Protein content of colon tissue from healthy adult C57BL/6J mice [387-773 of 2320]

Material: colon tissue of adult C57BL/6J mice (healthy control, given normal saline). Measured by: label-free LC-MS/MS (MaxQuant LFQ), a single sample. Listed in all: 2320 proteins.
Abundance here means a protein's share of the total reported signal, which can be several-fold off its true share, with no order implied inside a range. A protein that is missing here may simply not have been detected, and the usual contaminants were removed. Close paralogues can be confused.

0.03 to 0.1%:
Acadm; Ahcyl2/Ahcyl1; Anp32a; Apoa1; Arpc2; Arpc4; Atic; Atp2a3; Bgn; Cand1; Capza2; Ckm; Cox5b; Cox7a2; Ctnnb1; Cyb5r3; Dars1; Ddost; Ddx3x/D1Pas1; Dhx9; Echs1; Eppk1; Eprs1; Etfb; Fermt2; Gale; Gnai2; Gstm2; H2az2/H2az1; Hnrnpa1.
Hnrnpab; Hnrnpd; Kpnb1; Lamc1; Lasp1; Ldhb; Lims1; Macroh2a1; Myo1a; Myo1d; Ndufa4; Ociad2; Pa2g4; Park7; Pdcd6ip; Pgm1; Pitrm1; Ppa1; Psap; Psma6; Rab2a/Rab2b; Rhoa/Rhoc; Rnh1; Rpl11; Rpl12; Rpl13a; Rpl17; Rpl26; Rpl31; Rpl9.
Rps14; Rps26; S100a10; Scin; Sdhb; Sec31a; Septin7; Serbp1; Sfpq; Slmap; Sri; Sult1a1; Tcp1; Tgfbi; Tpd52; Tppp3; Tuba1a/Tuba3a; Ube2n; Uqcrh; Vars1; Ybx1; Ywhab.

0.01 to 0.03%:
Abhd14b; Acadvl; Aco1; Acot7; Acox1; Actr1a; Actr2; Adh5.
Adk; Aifm1; Ak2; Ak3; Akr1b8; Akr1c19; Aldh9a1; Aldob.
Alyref; Anxa3; Anxa7; Ap2a2; Arf4; Arf5; Arhgap1; Arpc3.
Arpc5; Asah1; Ass1; Atl3; Atp2b4; Atp5f1d; Atp5if1; Atp5me.
Atp5mg; Atp5pf; B2m; B3galt5; B4galnt2; Banf1; Bdh1; Bpnt1.
Bsg; C1qbp; Ca3; Calu; Capn1; Capn2; Capza1; Cavin2.
Cavin3; Cct5; Cct6a; Cdh1; Ces1d; Ces1f; Cfl2; Chchd3.
Chmp4b; Ckap4; Clta; Cltb; Cmas; Cnbp; Coro1a; Coro1b.
Cotl1; Cox7c; Cpt1a; Cpt2; Cryl1; Ctsb; Ctsd; Cttn.
Cyp2c65; Dctn2; Ddx1; Decr1; Dlat; Dlst; Dnm2; Dpp3.
Dpysl3; Dsp; Eci1; Eef1b; Ehd4; Eif2s3x; Eif3a; Eif3b.
Eif3l; Erap1; Erp44; Esd; Esyt1; Etfdh; Fabp4; Fam162a.
Fam3d; Fbp2; Fdps; Fkbp1a; Fkbp4; Galnt7; Gars1; Gbp2.
Gfus; Glg1; Glo1; Glod4; Gorasp2; Got1; Gpa33; Gpx2.
H1-1; H2-D1/H2-L; H2-K1; H2rsp; Hdgf; Hnrnpa0; Hnrnph1; Hpx.
Hsd11b2; Hsd17b10; Hsd17b12; Idh3b; Idh3g; Iglv1; Impa1; Ipo5.
Iqgap2; Itga1; Jup; Kars1; Kdelr3; Khsrp; Kif5b; Klk1.
Lap3; Lcp1; Letm1; Lima1; Lman1; Lmnb2; Lmod1; Lrpprc.
Manf; Mapk3; Mgst3; Mpst; Mtch2; Mthfd1; Mtrex; Myl1/Myl3.
Myl12b; Myo6; Nars1; Ndufa10; Ndufa8; Ndufa9; Ndufs2; Ndufs3.
Ndufv1; Niban1; Nmes1; Nono; Oat; Oxct1; Papss2; Parva.
Pcbp2; Pdha1; Pdhb; Pdia5; Pfkl; Pfkp; Pgm2; Pigr.
Pitpna; Pmm2; Pnp; Ppp1r12b; Ppp1r1b; Ppp2ca/Ppp2cb; Prdx3; Prdx4.
Prdx5; Prelp; Prkcsh; Prpf6; Prph; Psma3; Psma4; Psma5.
Psma7; Psmb1; Psmb3; Psmc5; Psmd1; Psmd11; Psmd2; Psmd7.
Psme2; Ptges3; Ptms; Pzp; Q91V76 (Ester hydrolase C11orf54 homolog); Qars1; Rab10; Rab14.
Rab5c; Rab6a/Rab6b; Rab7a; Rars1; Rbm3; Reep5; Retnlb; Rnpep.
Rpl19; Rpl21; Rpl23; Rpl23a; Rpl27a; Rpl29; Rpl30; Rpl34.
Rpl35; Rpl36a; Rpl37a; Rpl38; Rplp1; Rps17; Rps20; Rps21.
Rps23; Rps24; Rps25; Rps27l; Rps28; Rps6ka3; Rras; Rsu1.
Rtcb; Rtn3; Rtn4; S100a11; Samhd1; Samm50; Sdhc; Sec23b.
Sec61a1/Sec61a2; Sec61b; Septin11; Septin2; Serpinb5; Serpinh1; Set; Slc12a2.
Slc25a1; Slc25a11; Slc25a24; Slc25a4; Sod1; Sod2; Sorbs2; Spcs2.
Spr; Srsf1; Srsf3; Srsf6; Ssb; Ssr4; Stat1; Stk38l.
Stt3a; Sucla2; Sult1d1; Syncrip; Tardbp; Tars1; Tecr; Tgfb1i1.
Tgm2; Tmed10; Tmed2; Tmed7; Tmpo; Tmsb10; Tmt1b; Tnks1bp1.
Trim28; Tspan8; Tst; Tuba4a; Tubb2a; Twf1; Txnrd1; Uap1.
Ube2l3; Uggt1; Ugt2b34; Uqcr10; Uqcrq; Vasp; Vat1; Vwa5a.
Zg16.